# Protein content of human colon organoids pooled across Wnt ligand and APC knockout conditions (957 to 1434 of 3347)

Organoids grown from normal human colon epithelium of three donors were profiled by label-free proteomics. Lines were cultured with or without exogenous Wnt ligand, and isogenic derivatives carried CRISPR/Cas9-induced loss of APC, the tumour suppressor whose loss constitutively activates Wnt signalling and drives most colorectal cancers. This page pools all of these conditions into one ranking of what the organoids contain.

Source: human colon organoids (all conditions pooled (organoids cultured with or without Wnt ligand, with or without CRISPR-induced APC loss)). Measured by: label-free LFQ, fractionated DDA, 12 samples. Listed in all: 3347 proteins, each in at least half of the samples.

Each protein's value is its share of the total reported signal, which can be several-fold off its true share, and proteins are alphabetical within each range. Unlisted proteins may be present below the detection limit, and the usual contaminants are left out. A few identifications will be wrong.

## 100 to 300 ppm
ABR
ACSL4
ADAM10
ADD3
AKR7A2
AP1M2
ATP6V1B2
BSG
CDC42
CORO1C
CSNK2A1/CSNK2A3
CUL4B
DCTN2
DDX21
DDX42
DDX6
DNAAF5
DNAJB1
DOP1B
ERMP1
EXOC8
GCLC
GLS
GPA33
HIBADH
HINT1
HNRNPA3
KNS2
LAMP2
LMAN1
LMAN2
MCCC2
MDN1
MPST
NT5C2
NUDT21
NUP160
NUP188
PAFAH1B2
PAFAH1B3
PDCD6
PDHB
PKP2
PSMB5
PSMC3
PSMD8
PTPN11
PUF60
PYCR1
RBBP4
RDH11
RELCH
RPL35A
RRP12
SLIRP
SNRPN/SNRPB
SNX2
SRSF2
SUGT1
THOC2
TLN2
TRRAP
UBR5
UNC45A
YWHAH

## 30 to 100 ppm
ABCB1
ABCC1
ABCF3
ABHD10
ACAA1
ACADS
ACADSB
ACBD3
ACOX1
ACP1
ACSS1
ACY1
ADK
ADSL
ADSS2
AGK
AGRN
AHCYL1
AHSA1
AIMP1
AIMP2
AK1
AK4
ALDH16A1
ALDH1L1
ALDH3A1
ALDH4A1
ANK3
ANKHD1
APPL1
AQR
ARFGEF2
ARFIP1
ARHGAP18
ARHGAP5
ARL1
ARL8B
ARMT1
ARPC3
ASAH1
ASL
ATL3
ATP13A1
ATP1B3
ATP2B1
ATP5F1D
ATP8B1
B3KTS4, cDNA FLJ38665 fis, clone HLUNG2003378, highly similar to Rho guanine nucleotide exchange factor 16
B4DUF1, 1,4-alpha-glucan-branching enzyme
B4DY32, Asparagine synthetase [glutamine-hydrolyzing]
BAX
BCLAF1
BDH1
BPNT1
BUB3
BZW2
CAB39
CACYBP
CADPS
CALM3
CAMK2D
CAPRIN1
CARM1
CAST
CD9
CHDH
CLDN3
CLINT1
CLPX
CLTCL1
CMAS
CMBL
CNN3
COASY
COG2
COL4A1
COLGALT1
COMT
COPE
COPS4
CORO7
COX5A
CPNE1
CPOX
CPSF1
CPSF6
CRK
CRYBG1
CRYZ
CTBP1
CTSC
CTSH
CUL1
CUL2
CUL3
DAG1
DAP3
DARS2
DBI
DCXR
DEK
DHCR24
DHRS7
DIAPH2
DNAJA1
DOCK6
DST
ECE1
ECI1
EEFSEC
EHD1
EHHADH
EIF2A
EIF2AK2
EIF2S2
EIF3G
EIF3H
EIF3M
EIF4E
EIF4H
EIF6
ELOB
EML2
EPB41L1
ERAP1
ERGIC1
ERP44
ESYT2
EVPL
EWSR1
EXOC3
EXOC4
FANCI
FEN1
FERMT1
FKBP9
FOCAD
FRYL
FUBP3
FUCA1
FXR1
FYCO1
G3BP2
GALM
GALNT3
GALNT5
GALNT7
GAPVD1
GATD3
GCC2
GDA
GET3
GIGYF2
GLRX3
GMPPB
GNE
GNPDA1
GNS
GOLGA2
GOLGA3
GOLIM4
GPHN
GPX1
GRPEL1
GSPT2
GSTK1
GUSB
GYG1
GYS1
H3C15/H3-4/H3-3A
HDAC1
HDGF
HIP1R
HK2
HM13
HMGB2
HMGCL
HMGCS2
HNRNPA0
HNRNPAB
HNRNPC
HSD17B11
HSPA4L
ILVBL
INA/NEFL
IRF2BP2
ITGB6
IVD
KDM3B
KLK10
KLK6
KNTC1
KYAT3
LAMB2
LARS2
LIN7C
LMO7
LPP
LTB4DH
MANBA
MANF
MAOA
MAP1S
MAT2B
MAVS
MGAM2
MGST1
MIPEP
MISP
MMS19
MON2
MOV10
MRE11
MROH1
MRPS22
MTA2
MTAP
MTDH
MTREX
MYO5B
MYO7B
NAA25
NADSYN1
NAGLU
NAP1L1
NAPRT
NAXE
NBAS
NCBP1
NCEH1
NDUFA10
NDUFA13
NDUFA8
NDUFB10
NDUFV1
NEDD8
NEK9
NEMF
NHERF1
NHLRC2
NHSL3
NIPSNAP1
NIT2
NLRP2
NMT1
NPC1
NPLOC4
NRBP1
NSDHL
NSFL1C
NUCB1
NUMA1
NUP153
OPLAH
OXSR1
PARP14
PCCB
PCMT1
PDCD4
PDHA1
PEPD
PGRMC1
PICALM
PIK3C2A
PIK3R4
PKN2
PLAA
PLOD3
PMPCA
PMPCB
PNPLA6
POLR2A
PON2
PPCS
PPP1R7
PPP2CA/PPP2CB
PPP6R3
PRKAA1
PRKAG1
PRKAR2A
PRPF19
PSIP1
PSMB8
PSMC6
PSMD12
PSMD14
PSMD5
PSME3
PSME4
PSPC1
PTCD1
PTGES2
PTGES3
PYCARD
PYGL
Q9NXW1, Translationally-controlled tumor protein
QDPR
QPRT
QSOX1
RAB1B
RALGAPA2
RALGAPB
RANBP1
RAVER1
RBM12
RBM14
RBM25
RBM39
RBM47
RCC1
RCC2
RECQL
RETSAT
RHOA
RO60
RPL30
RPLP1
RPS27
RTRAF
SAMM50
SAR1A
SBDS
SCAMP2
SCCPDH
SDHB
SEC22B
SEC23B
SEC23IP
SEC24B
SEC61A1
SEC63
SEPTIN11
SF1
SHMT1
SHTN1
SLC1A5
SMARCC2
SNRPA1
SNRPD1
SNRPD2
SNRPD3
SNX1
SNX9
SOD2
SPR
SPTLC1
SRP14
SRPK1
SRPRA
SRSF1
SSH3
SSR1
SSR4
SSRP1
ST14
STIM1
STMN1
STXBP2
SUB1
SUCLA2
SUN2
SUPT16H
SUPT5H
SYPL1
TARDBP
TARS2
TBC1D4
TBC1D9B
TBCA
TBRG4
THRAP3
TJP3
TKFC
TM9SF2
TM9SF3
TM9SF4
TMED4
TMED9
TMEM33
TMEM43
TNPO3
TOMM40
TPP1
TRIM2
TRIP11
TRMT10C
TTC17
TWF1
UACA
UBE2I
UBE2K
UBE2L3/UBE2L5
UBE2O
UBQLN1
UGT1A10
UMPS
UPF2
UQCRQ
USP10
USP14
USP47
UTRN
VAPB
VPS4B
VWA5A
WASHC2A
WASHC5
WDR11
XPO5
XRN2
ZW10
ZYX
ZZEF1